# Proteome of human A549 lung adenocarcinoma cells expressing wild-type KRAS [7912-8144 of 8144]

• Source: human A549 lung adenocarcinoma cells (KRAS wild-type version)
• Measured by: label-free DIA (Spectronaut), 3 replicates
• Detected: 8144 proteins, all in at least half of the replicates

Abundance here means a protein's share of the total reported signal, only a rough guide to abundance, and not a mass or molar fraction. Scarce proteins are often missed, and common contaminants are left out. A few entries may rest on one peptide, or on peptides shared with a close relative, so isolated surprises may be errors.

rank	gene	share (ppm)	seen_in
7912	RYBP	1.3	3/3
7913	ORAI1	1.3	3/3
7914	USP37	1.3	3/3
7915	EPC1	1.3	3/3
7916	PDCD7	1.3	3/3
7917	ZNF888	1.3	3/3
7918	OFD1	1.3	3/3
7919	LAMTOR5	1.3	3/3
7920	RGS12	1.3	3/3
7921	FAM234B	1.2	3/3
7922	SCAPER	1.2	2/3
7923	NPHP4	1.2	3/3
7924	BACH1	1.2	3/3
7925	ZFP37	1.2	3/3
7926	SMIM14	1.2	3/3
7927	ASPHD1	1.2	3/3
7928	NEK4	1.2	3/3
7929	RNF146	1.2	2/3
7930	GPSM1	1.2	3/3
7931	FAM193A	1.2	3/3
7932	C9orf40	1.2	2/3
7933	FKBP14	1.2	3/3
7934	ZNF527	1.2	3/3
7935	KIAA0513	1.2	3/3
7936	INSIG2	1.2	3/3
7937	TRAF3	1.2	2/3
7938	MME	1.2	2/3
7939	USP20	1.2	3/3
7940	DXO	1.2	3/3
7941	CCDC28A	1.2	3/3
7942	KBTBD7	1.2	2/3
7943	SLC35A5	1.2	3/3
7944	SPHK2	1.2	3/3
7945	RNF138	1.2	3/3
7946	IFT43	1.1	3/3
7947	ADAM22	1.1	2/3
7948	GALNT16	1.1	2/3
7949	ROR1	1.1	3/3
7950	KCNK1	1.1	3/3
7951	PHLDB3	1.1	3/3
7952	RAD54L2	1.1	2/3
7953	HSD11B1	1.1	2/3
7954	ARHGAP4	1.1	2/3
7955	JAM3	1.1	3/3
7956	SIMC1	1.1	2/3
7957	IFIT1	1.1	3/3
7958	USP6NL	1.1	3/3
7959	GLRX2	1.1	3/3
7960	FLRT3	1.1	3/3
7961	TIFA	1.1	2/3
7962	CLCN6	1.1	3/3
7963	ELOVL6	1.1	2/3
7964	CENPL	1.1	3/3
7965	VSIG10L	1.1	3/3
7966	BNIP3L	1.1	3/3
7967	CRTC2	1.1	2/3
7968	ZSCAN26	1.1	3/3
7969	KBTBD6	1.1	3/3
7970	PDP2	1	3/3
7971	ZNF770	1	3/3
7972	MUC13	1	2/3
7973	CSPP1	1	2/3
7974	HMGA2	1	3/3
7975	MINDY4	1	3/3
7976	PWWP2A	1	2/3
7977	SLC25A38	1	3/3
7978	UVSSA	1	3/3
7979	ZNF771	1	3/3
7980	CARD6	1	3/3
7981	RAD51AP1	1	3/3
7982	BCAS1	0.99	3/3
7983	EYA4	0.99	3/3
7984	LSM11	0.98	3/3
7985	CEP295	0.98	3/3
7986	ARSK	0.98	3/3
7987	ZNF391	0.96	2/3
7988	RCN3	0.96	2/3
7989	TNIK	0.95	3/3
7990	TNFAIP3	0.94	3/3
7991	CSTB	0.93	2/3
7992	DSTYK	0.93	2/3
7993	UGT8	0.92	3/3
7994	MAGED4	0.9	3/3
7995	ZNF625	0.89	2/3
7996	RARA	0.89	3/3
7997	TP63	0.89	3/3
7998	SLC39A9	0.89	3/3
7999	PCYT1B	0.88	2/3
8000	AREG	0.88	3/3
8001	F13A1	0.87	3/3
8002	FAM135A	0.87	2/3
8003	RNF4	0.87	3/3
8004	VIL1	0.87	3/3
8005	ARHGEF5	0.87	3/3
8006	CBX6	0.86	2/3
8007	DGKD	0.86	3/3
8008	MFSD14B	0.84	3/3
8009	TJP3	0.84	3/3
8010	BRF2	0.84	3/3
8011	RFX7	0.84	3/3
8012	NDST2	0.83	2/3
8013	SYCE1	0.83	3/3
8014	ENTR1	0.83	3/3
8015	SH3BP5	0.82	3/3
8016	HSF2	0.82	3/3
8017	ZNF696	0.81	2/3
8018	BCOR	0.81	3/3
8019	ST3GAL1	0.81	2/3
8020	RCHY1	0.81	2/3
8021	ELOVL4	0.79	2/3
8022	ZKSCAN8	0.79	3/3
8023	RFTN1	0.79	3/3
8024	CLIP4	0.79	3/3
8025	SLC25A25	0.79	2/3
8026	ZFP64	0.79	3/3
8027	DCLRE1C	0.79	3/3
8028	MCRIP2	0.78	3/3
8029	PPP1R11	0.77	3/3
8030	TNFRSF21	0.76	3/3
8031	MTF1	0.76	2/3
8032	ARVCF	0.76	3/3
8033	TRAF4	0.75	2/3
8034	TEDC2	0.75	2/3
8035	TFAP2A	0.75	3/3
8036	ATF7	0.75	3/3
8037	CENPJ	0.75	3/3
8038	SNX29	0.75	3/3
8039	TRNP1	0.74	3/3
8040	F2RL1	0.74	3/3
8041	MREG	0.73	2/3
8042	KLHL20	0.73	3/3
8043	APBA2	0.73	2/3
8044	ZNF302	0.72	3/3
8045	TAF1	0.72	2/3
8046	GALNT6	0.72	3/3
8047	SPIDR	0.71	3/3
8048	ITGB3	0.71	3/3
8049	THAP4	0.7	3/3
8050	TM4SF5	0.69	3/3
8051	CD68	0.69	3/3
8052	PHF20	0.69	3/3
8053	CNK3/IPCEF1	0.68	3/3
8054	NCOA4	0.67	3/3
8055	PLEKHG7	0.67	3/3
8056	B4GALT3	0.64	2/3
8057	STK17B	0.63	3/3
8058	ZNF335	0.62	3/3
8059	ZDHHC23	0.62	2/3
8060	FLVCR2	0.61	3/3
8061	PHLPP2	0.61	2/3
8062	MRPL52	0.6	3/3
8063	STEAP1	0.6	2/3
8064	HMGN4	0.57	2/3
8065	LIPE	0.56	3/3
8066	GTF3C6	0.55	3/3
8067	MAOB	0.54	2/3
8068	NKAPD1	0.54	3/3
8069	PPP2R3B	0.53	2/3
8070	CBX2	0.53	3/3
8071	IFI16	0.53	3/3
8072	LIPT2	0.53	3/3
8073	DNAJC12	0.53	3/3
8074	CRABP2	0.51	2/3
8075	MINDY2	0.51	2/3
8076	HMGN3	0.5	3/3
8077	LAMC2	0.5	3/3
8078	FAM219B	0.5	2/3
8079	ARID4A	0.49	3/3
8080	DEPDC1	0.49	2/3
8081	CDH17	0.48	2/3
8082	MAP3K15	0.47	3/3
8083	SLC9A2	0.47	2/3
8084	ZEB1	0.46	3/3
8085	DCAF16	0.46	3/3
8086	DDIT4	0.46	2/3
8087	TIMP2	0.45	3/3
8088	MTBP	0.45	3/3
8089	MAGEA6	0.44	3/3
8090	CCDC77	0.44	2/3
8091	PGAP1	0.41	2/3
8092	CEBPG	0.41	3/3
8093	TBKBP1	0.41	3/3
8094	CEP95	0.4	2/3
8095	RNF169	0.4	3/3
8096	ZNF79	0.4	3/3
8097	RFXAP	0.4	3/3
8098	SLX4IP	0.39	3/3
8099	NTN4	0.39	2/3
8100	RILPL2	0.39	2/3
8101	DUS4L	0.39	3/3
8102	ITGA4	0.38	2/3
8103	ZNF417	0.38	3/3
8104	CEND1	0.38	3/3
8105	SPRYD3	0.36	3/3
8106	ETV6	0.35	3/3
8107	FZD1	0.35	2/3
8108	CXXC5	0.32	3/3
8109	RAB5IF	0.32	2/3
8110	ZNF773	0.3	3/3
8111	MT2A	0.27	3/3
8112	IGSF10	0.27	2/3
8113	FRMD4A	0.26	2/3
8114	NEFH	0.26	3/3
8115	ZFP2	0.25	3/3
8116	TTC39B	0.24	3/3
8117	CINP	0.23	2/3
8118	CEP135	0.23	2/3
8119	ALPK1	0.23	3/3
8120	BCORL1	0.23	3/3
8121	ADGRB3	0.22	3/3
8122	ZNF616	0.22	2/3
8123	ASXL1	0.22	2/3
8124	ARSD	0.22	2/3
8125	FRS2	0.22	2/3
8126	TM2D2	0.21	3/3
8127	ZNF480	0.21	2/3
8128	FGGY	0.19	2/3
8129	NCR3LG1	0.19	2/3
8130	ZDHHC16	0.19	2/3
8131	TRIM22	0.18	2/3
8132	SH3BGRL2	0.18	2/3
8133	ATP5IF1	0.16	3/3
8134	SRGN	0.16	3/3
8135	KCNQ5	0.15	3/3
8136	TFE3	0.15	2/3
8137	CDKN1B	0.14	2/3
8138	PPP1R12B	0.13	2/3
8139	RNFT1	0.12	2/3
8140	ANKRD33B	0.081	2/3
8141	SYN1	0.076	2/3
8142	PHF12	0.061	3/3
8143	TMEM185B	0.058	2/3
8144	FBXO10	0.052	2/3